# Ctr9, RNA polymerase-associated protein CTR9 homolog in Mus musculus

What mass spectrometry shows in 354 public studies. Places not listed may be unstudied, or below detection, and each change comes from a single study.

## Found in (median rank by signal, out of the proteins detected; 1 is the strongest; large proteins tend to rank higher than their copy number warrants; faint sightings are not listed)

MH22a cells; rank 400 of 6300 (1 study)
NSC-34 cells; rank 410 of 6300 (1 study)
N9 microglia; rank 410 of 6300 (1 study)
primary neurons; rank 560 of 9200 (1 study)
embryo head; rank 640 of 7400 (1 study)
T-cell blasts; rank 570 of 4100 (1 study)
B16-F10 cells; rank 820 of 7400 (1 study)
Th17 cells; rank 860 of 6000 (1 study)
cortical astrocytes; rank 930 of 6500 (1 study)
spinal cord neural stem cells; rank 890 of 5400 (1 study)
B16 cells; rank 950 of 5600 (1 study)
somites; rank 1300 of 7500 (1 study)
lymph node T cells; rank 1300 of 7000 (1 study)
anterior presomitic mesoderm; rank 1300 of 7500 (1 study)
ML-1 cells; rank 1300 of 7000 (1 study)
posterior presomitic mesoderm; rank 1400 of 7400 (1 study)
gastruloids; rank 1200 of 5000 (1 study)
spinal cord stem cell cultures; rank 1200 of 4900 (1 study)
head; rank 1400 of 5800 (1 study)
pluripotent stem cells; rank 1500 of 7000 (1 study)
spermatocytes; rank 1600 of 7000 (1 study)
embryo; rank 1400 of 5700 (1 study)
spleen B cells; rank 1500 of 5900 (2 studies, 1400 to 1600)
activated CD4+ T cells; rank 1300 of 4600 (2 studies)
kidney medullary cells; rank 1300 of 4200 (1 study)
Th2 cells; rank 1700 of 7200 (2 studies, 1300 to 2100)
blood progenitor cells; rank 1800 of 8300 (1 study)
E0771 cells; rank 1600 of 6000 (1 study)
CD4+ T cells; rank 1800 of 7100 (7 studies, 820 to 3100)
preCFU-E bone marrow progenitors; rank 1400 of 4400 (1 study)
embryonic stem cells; rank 1500 of 5000 (23 studies, middle half 1200 to 1800)
LLC cells; rank 1600 of 5500 (1 study)
Ba/F3 cells; rank 1600 of 5300 (2 studies)
granulosa cells; rank 1200 of 3200 (1 study)
T cells; rank 1700 of 6100 (3 studies, 1500 to 2000)
bone marrow inflammatory monocytes; rank 1800 of 6700 (1 study)
B cells; rank 1700 of 6000 (3 studies, 790 to 2300)
mIMCD-3 cells; rank 1500 of 5100 (2 studies, 1300 to 1800)
naive CD4+ T cells; rank 1400 of 4200 (2 studies, 1300 to 1500)
activated splenocytes; rank 1600 of 5000 (1 study)
activated B cells; rank 1900 of 7800 (2 studies, 1900 to 2000)
KP-1 cells; rank 1400 of 3600 (1 study)
spermatogonia; rank 1800 of 5900 (2 studies, 1700 to 2000)
preMegE bone marrow progenitors; rank 1600 of 4200 (1 study)
neocortex; rank 1700 of 5100 (1 study)
forebrain; rank 2100 of 7600 (1 study)
naive CD8+ T cells; rank 1700 of 4700 (2 studies, 1600 to 1800)
colon epithelial cells; rank 2000 of 6800 (3 studies, 1100 to 2700)
peritoneal mast cells; rank 1700 of 4700 (1 study)
CGR8 cells; rank 1900 of 6000 (1 study)
AML cells; rank 1900 of 5600 (1 study)
colon epithelium (Mus musculus with Citrobacter rodentium); rank 2000 of 6300 (1 study)
neural progenitor cells; rank 1800 of 4600 (2 studies, 1500 to 2000)
BMA3.1A7 cells; rank 1900 of 5500 (1 study)
primary myoblasts; rank 1800 of 5000 (2 studies, 1500 to 2200)
microglia; rank 2100 of 6700 (6 studies, 1900 to 4400)
KPK cells; rank 1600 of 3700 (1 study)
lung adenocarcinoma cells; rank 1900 of 5500 (1 study)
podocytes; rank 2200 of 7400 (1 study)
marginal zone B cells; rank 1800 of 4900 (1 study)
bone marrow; rank 2300 of 7600 (2 studies, 2100 to 2500)
splenic marginal zone B cells; rank 1800 of 4900 (1 study)
MutuDC cells; rank 2100 of 6400 (1 study)
forebrain excitatory neurons; rank 1800 of 4700 (1 study)
C2C12 myotubes; rank 2000 of 5300 (2 studies, 1700 to 2200)
hepatoma cells; rank 2500 of 8600 (1 study)
J774A.1 cells; rank 2100 of 5900 (1 study)
spleen T cells; rank 1600 of 3300 (1 study)
iKras PDAC cells; rank 2000 of 5100 (1 study)
neural retina; rank 2200 of 6200 (2 studies, 1900 to 2500)
CD8+ T cells; rank 2300 of 6700 (11 studies, middle half 1700 to 2500)
cytotoxic T cells; rank 2300 of 6600 (5 studies, 2100 to 2500)
Neuro-2a cells; rank 2400 of 6900 (3 studies, 1900 to 2800)
bone marrow pro/pre-B cells; rank 1900 of 4200 (1 study)
muscle satellite cells; rank 1500 of 2700 (1 study)
spinal cord macrophages; rank 2700 of 8400 (1 study)
immortalized macrophages; rank 2100 of 4900 (1 study)
mammary xenograft tumor (Homo sapiens with Mus musculus); rank 2700 of 8100 (1 study)
monocytic MDSCs; rank 1300 of 1900 (1 study)
tail tendon; rank 1500 of 2300 (1 study)
neural stem cells; rank 1900 of 4000 (3 studies, 1200 to 2200)
preosteoclasts; rank 2300 of 5600 (1 study)
hepatocytes; rank 2600 of 7100 (2 studies, 2200 to 3000)
thymus; rank 2800 of 7900 (2 studies, 2600 to 2900)
blood basophils; rank 1900 of 3700 (1 study)
bone marrow-derived macrophages; rank 2500 of 6200 (7 studies, 1300 to 4300)
cortical neurons (Mus musculus with West Nile virus); rank 2200 of 4800 (1 study)
visceral adipose tissue; rank 3000 of 8700 (1 study)
neuroblastoma tumor; rank 2900 of 8200 (2 studies, 1700 to 4100)
embryonic fibroblasts; rank 2600 of 6500 (18 studies, middle half 2200 to 3400)
liver sinusoidal endothelial cells; rank 2600 of 6500 (1 study)
subcutaneous adipose tissue; rank 3000 of 8700 (1 study)
lineage-negative bone marrow cells; rank 2000 of 4000 (1 study)
jejunum; rank 2900 of 7600 (2 studies, 2000 to 3800)
LM3 cells; rank 2500 of 5800 (1 study)
MIN6 cells; rank 2500 of 5600 (2 studies, 1600 to 3400)
ovary; rank 2800 of 6900 (2 studies, 2600 to 2900)
round spermatids; rank 2600 of 6100 (2 studies, 1900 to 3400)
inhibitory forebrain neurons; rank 2100 of 3800 (1 study)
immortalized bone marrow-derived macrophages; rank 2500 of 5700 (2 studies, 2200 to 2900)
cerebellum; rank 2700 of 6300 (4 studies, 2300 to 4600)
GT1-7 cells; rank 2200 of 4200 (1 study)
MEF cells; rank 2400 of 5100 (1 study)
large intestine; rank 2900 of 7300 (1 study)
natural killer cells; rank 2300 of 4600 (2 studies, 1600 to 3100)
fibroblasts; rank 2700 of 6400 (2 studies, 1700 to 3800)
IMG microglial cells; rank 3000 of 7700 (2 studies, 3000 to 3100)
brown adipose tissue; rank 2700 of 6300 (2 studies)
NIH-3T3 cells; rank 2700 of 6200 (4 studies, 1300 to 3400)
intestinal organoids; rank 2500 of 5300 (2 studies, 2200 to 2900)
γδT17 cells; rank 2700 of 6100 (1 study)
spleen; rank 3200 of 8100 (7 studies, 2200 to 3600)
cortical thymic epithelial cells; rank 1900 of 2900 (1 study)
bone marrow monocytes; rank 2300 of 4100 (1 study)
cortical neurons; rank 2700 of 5800 (6 studies, 2100 to 3700)
AML12 cells; rank 2300 of 4100 (3 studies, 2100 to 2900)
blastocyst; rank 2400 of 4400 (3 studies, 1700 to 3000)
C2C12 cells; rank 2800 of 6100 (2 studies, 2600 to 3000)
retina; rank 2600 of 5400 (6 studies, 2000 to 4600)
muscle stem cells; rank 2800 of 5900 (2 studies, 2400 to 3100)
Y1 cells; rank 2100 of 3400 (1 study)
RAW264.7 cells; rank 2600 of 5300 (3 studies, 2000 to 2700)
hematopoietic progenitor cells; rank 3000 of 6600 (1 study)
pre-B cells; rank 2100 of 3100 (1 study)
lung fibroblasts; rank 3100 of 7100 (1 study)
liver endothelial cells; rank 2400 of 4100 (1 study)
glomeruli; rank 3800 of 9700 (1 study)
testis; rank 3100 of 6600 (6 studies, 2100 to 4100)
colon; rank 3600 of 8800 (3 studies, 2900 to 4000)
kidney; rank 3200 of 6600 (12 studies, middle half 2800 to 3700)
pancreatic epithelial cells; rank 2800 of 5400 (1 study)
gonadal adipose tissue; rank 3100 of 6400 (1 study)
lung tumor; rank 2800 of 5000 (2 studies, 2100 to 3500)
Hoxb8 progenitor cells; rank 2700 of 4800 (1 study)
intestinal epithelial cells; rank 3400 of 7300 (1 study)
BV-2 cells; rank 3100 of 6200 (3 studies, 1700 to 3600)
brain endothelial cells; rank 3000 of 5500 (3 studies, 1800 to 4400)
striatum; rank 3200 of 6500 (3 studies, 3000 to 3300)
peritoneal exudate cells; rank 2800 of 4700 (1 study)
subcutaneous white adipose tissue; rank 3200 of 6100 (1 study)
pancreatic islets; rank 3500 of 7200 (4 studies, 3100 to 4900)
small intestine; rank 3200 of 6000 (2 studies, 2900 to 3500)
pancreatic cancer cells; rank 3500 of 7100 (1 study)
small intestine epithelium; rank 2900 of 4900 (1 study)
CLU177 cells; rank 2700 of 4100 (1 study)
cardiac outflow tract; rank 3300 of 6200 (1 study)
liver; rank 3400 of 6400 (27 studies, middle half 2800 to 3900)
fetal liver HSPCs; rank 2600 of 3800 (1 study)
bone marrow neutrophils; rank 2700 of 4100 (2 studies, 2700 to 2800)
Hepa 1-6 cells; rank 3300 of 6100 (2 studies, 3000 to 3600)
small cell lung cancer cells; rank 3200 of 5700 (1 study)
forearm bone; rank 3500 of 6400 (1 study)
bEnd.3 cells; rank 3200 of 5300 (2 studies, 3000 to 3400)
lung neutrophils; rank 2900 of 4200 (1 study)
kidney tubules; rank 3600 of 6600 (1 study)
cerebral cortex; rank 3800 of 7000 (5 studies, 1200 to 5100)
stomach; rank 4000 of 7700 (2 studies, 3300 to 4700)
cancer-associated fibroblasts; rank 3400 of 5500 (1 study)
blood myeloid cells; rank 3500 of 6000 (1 study)
femur; rank 3600 of 6200 (1 study)
mini-oocytes; rank 3600 of 6000 (1 study)
ileum; rank 3600 of 6100 (1 study)
kidney glomerulus; rank 4300 of 8800 (1 study)
thoracic aorta; rank 4100 of 7900 (1 study)
distal colon; rank 3600 of 6000 (1 study)
pelvis; rank 3700 of 6100 (1 study)
astrocytes; rank 3900 of 6800 (2 studies, 3300 to 4500)
skin fibroblasts; rank 3500 of 5400 (1 study)
hippocampus; rank 3900 of 6700 (5 studies, 2900 to 5100)
lung; rank 4000 of 7000 (9 studies, middle half 3500 to 4300)
embryonic cerebral cortex; rank 3800 of 6200 (2 studies, 2900 to 4700)
intestine; rank 3800 of 6200 (2 studies, 2300 to 5300)
brain; rank 4200 of 7500 (8 studies, middle half 3400 to 4600)
heart; rank 3900 of 6500 (3 studies, 2400 to 4400)
hippocampal neurons; rank 4400 of 8000 (1 study)
tenocytes; rank 3900 of 6200 (1 study)
adipose tissue; rank 4000 of 6500 (1 study)
proximal colon; rank 3900 of 5900 (1 study)
dorsal root ganglion; rank 4900 of 8800 (2 studies, 4400 to 5400)
prefrontal cortex; rank 4200 of 6200 (1 study)
splenic red pulp macrophages; rank 4300 of 6400 (1 study)
cultured microglia; rank 4600 of 7000 (1 study)
pancreas; rank 4900 of 7400 (2 studies, 4700 to 5000)
peritoneal macrophages; rank 4700 of 6800 (1 study)
thalamus; rank 5600 of 8800 (1 study)
gonadal white adipocytes; rank 5300 of 7600 (1 study)

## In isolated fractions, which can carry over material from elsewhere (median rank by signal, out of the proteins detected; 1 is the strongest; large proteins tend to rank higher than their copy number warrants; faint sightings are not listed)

forebrain excitatory neurons, nucleus; rank 310 of 2100 (1 study)
liver, nucleus; rank 390 of 2800 (1 study)
epiblast stem cells, chromatin; rank 470 of 4000 (1 study)
early differentiated embryonic stem cells, chromatin; rank 480 of 4200 (1 study)
liver, pericentric heterochromatin; rank 350 of 2100 (1 study)
embryonic stem cells, nuclear extract; rank 470 of 3200 (2 studies, 400 to 540)
brain, nucleus; rank 480 of 3100 (1 study)
C2C12 cells, nucleus; rank 700 of 5800 (1 study)
embryonic stem cells, chromatin; rank 580 of 3400 (6 studies, 420 to 1200)
iKras PDAC cells, RNA-bound proteins (OOPS interface); rank 480 of 2200 (1 study)
brain, pericentric heterochromatin; rank 550 of 2800 (1 study)
pluripotent stem cells, chromatin; rank 890 of 5600 (1 study)
embryonic stem cells, cytosol; rank 960 of 3300 (1 study)
stem cells, chromatin; rank 1200 of 4600 (1 study)
embryonic stem cells, nucleus; rank 1300 of 5400 (2 studies, 1100 to 1400)
bone marrow, membranes; rank 2200 of 8900 (1 study)

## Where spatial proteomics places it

nucleus, including nuclear pore complex; cortical neurons
nucleus; liver

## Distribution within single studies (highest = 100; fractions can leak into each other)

blastocyst 100, 8-cell embryo 55, morula 46, 4-cell embryo 30, down to MII oocytes 19
microglia 100, BV-2 cells 33, cultured microglia 13
bone marrow 100, spleen 72, large intestine 70, kidney 65, down to small intestine 42
fractions of neural stem cells: nucleus 100, whole 33, cytosol 33

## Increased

blastocysts from C57BL/6J female x PWK/PhJ male mice, cultured in vitro from 8-cell embryos vs full-grown oocytes of C57BL/6J female mice; blastocyst vs full-grown oocyte: quantified only in Blastocyst (n=2)
mouse embryonic fibroblasts and early iPSC colonies during reprogramming with Yamanaka factors; day 3 vs day 0 of reprogramming, wild-type: 1.6x (n=3)
immortalized mouse macrophages with CRISPR MARCKS knockout; LPS (24 h) vs untreated, in MARCKS knockout cells: 1.5x (n=3)
oocyte-like cells (mini-oocytes) induced in culture from mouse embryonic stem cells vs fully grown oocytes collected from ovaries of mice; 4F mini-oocytes (day 21) vs in vivo fully grown oocytes: 1.5x (n=3)

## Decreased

brain of C57BL/6J mice; 4 weeks vs 1 week of age: 1.6x (n=9)
decellularized extracellular matrix of colon from mice; DSS colitis day 80 vs healthy: 1.6x (n=5)
neutrophils differentiated from mouse Hoxb8 cells for 4 days vs mouse Hoxb8 cell-derived progenitors, before differentiation; day 4 neutrophils vs day 0 progenitors, control cells: 1.9x (n=3)
immortalized bone-marrow-derived macrophages from mice; Pam3CSK4 priming then transfected Kdo2-lipid A vs untreated: 3.5x (n=3)
kidney of C57BL/6J mice; 4 weeks vs 1 week of age: 1.6x (n=10)
cultured primary mouse mast cells; IL-4 vs untreated: 1.6x (n=4)
cultured primary mouse mast cells; IgE and IL-4 vs untreated: 1.8x (n=4)
oocytes isolated from mouse ovaries; postnatal day 5 vs day 2: 1.5x (n=6)
oocytes isolated from mouse ovaries; postnatal day 10 vs day 5: 1.5x (n=6)
sciatic nerve of C57BL/6J mice; 14-week-old vs 4-week-old females: 1.5x (n=3)

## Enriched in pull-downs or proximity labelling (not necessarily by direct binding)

anti-HA pull-downs from mouse B3 pre-B cells; HA-IKZF1 wild-type pull-down vs control cells pull-down: 16x (n=3)
BioID streptavidin pull-downs from cultured mouse cortical neurons; MECP2 BioID pull-down vs luciferase BioID control: 6x (n=3)
microcystin-LR bead pull-downs from mouse embryonic fibroblasts; microcystin-LR beads vs empty beads, double knockout cells: 2.3x (n=3)

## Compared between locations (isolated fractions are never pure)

Mus musculus; brain capillary fraction vs whole brain lysate: 2.7x higher (n=4)
Mus musculus; cerebellum vs frontal cortex: 1.7x higher (n=8)
Mus musculus; kidney vs brain: 1.4x higher (n=2)
Mus musculus nuclear extract; kidney vs liver, ZT4: 1.9x lower (n=3)
Mus musculus nuclear extract; kidney vs liver, ZT7: 1.8x lower (n=3)
Mus musculus; liver vs brain: 1.5x higher (n=2)
Mus musculus nuclear extract; lung vs liver, ZT7: 3.3x lower (n=3)
mouse neural stem cells; nucleus vs whole cell input: 3x higher (n=4)
mouse neural stem cells; nucleus vs cytosol: 3.1x higher (n=4)
Mus musculus; outer nuclear layer vs photoreceptor segments, in control mice: 16x higher (n=6)
Mus musculus T-cell blasts; exosomes vs parental cell lysate: 34x lower (n=3)
Mus musculus T-cell blasts; TIS vs parental cell lysate: quantified only in CD8 T cells (n=3)

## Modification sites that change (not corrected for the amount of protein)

S1020 phosphorylation (Q62018): mouse embryonic stem cells (E14TG2a) differentiated towards epiblast-like cells; 72 h of epiblast-like cell induction vs untreated: 9.1x higher (n=4)
S1020 phosphorylation (Q62018): mouse NIH3T3 cell clones stably expressing human Erk1; BVD-523 vs no inhibitor, Erk1 R84S, day 3: 3.1x higher (n=3)
S1021 phosphorylation (Q62018): mouse embryonic stem cells (E14TG2a) differentiated towards epiblast-like cells; 72 h of epiblast-like cell induction vs untreated: 11x higher (n=4)
S1021 phosphorylation (Q62018): mouse NIH3T3 cell clones stably expressing human Erk1; BVD-523 vs no inhibitor, Erk1 R84S, day 3: 3.1x higher (n=3)
S1039 and/or S1041 phosphorylation (Q62018): Erk1-knockout, Erk2-null mouse embryonic stem cells expressing analogue-sensitive Erk2 Q103A and inducible cRAF-ErT2; 4OHT induction of cRAF-ErT2 (2 h) vs non-induced, both with DMSO: 1.5x lower (n=3)
S1041 phosphorylation (Q62018): mouse NIH3T3 cell clones stably expressing human Erk1; day 3 vs day 1 after plating, Erk1 R84S: 3.4x higher (n=3)
S1079 phosphorylation (Q62018): Erk1-knockout, Erk2-null mouse embryonic stem cells expressing analogue-sensitive Erk2 Q103A and inducible cRAF-ErT2; 4OHT induction of cRAF-ErT2 (2 h) vs non-induced, both with DMSO: 1.3x lower (n=3)
S1100 phosphorylation (Q62018): mouse NIH3T3 cell clones stably expressing human Erk1; BVD-523 vs no inhibitor, Erk1 R84S, day 3: 5x higher (n=3)
S1104 phosphorylation (Q62018): mouse 3T3-L1 adipocytes differentiated in culture; insulin (100 nM, 10 min) vs no insulin, in antimycin A-treated cells: 5.2x higher (n=4)
S941 phosphorylation (Q62018): mouse Ba/F3 pro-B cells expressing JAK2; JAK2 V617F vs wild-type JAK2, both untreated: 4.6x lower (n=4)
S941 phosphorylation (Q62018): mouse Ba/F3 pro-B cells expressing JAK2; EPO vs untreated, wild-type JAK2: 8.6x lower (n=4)
S941 phosphorylation (Q62018): mouse NIH3T3 cell clones stably expressing human Erk1; day 3 vs day 1 after plating, Erk1 R84H: 2x higher (n=3)
S943 phosphorylation (Q62018): mouse Ba/F3 pro-B cells expressing JAK2; JAK2 V617F vs wild-type JAK2, both untreated: 6.7x lower (n=4)
S970 phosphorylation (Q62018): mouse Ba/F3 pro-B cells expressing JAK2; JAK2 V617F vs wild-type JAK2, both untreated: 1.7x lower (n=4)
S970 phosphorylation (Q62018): mouse Ba/F3 pro-B cells expressing JAK2; EPO vs untreated, wild-type JAK2: 1.9x lower (n=4)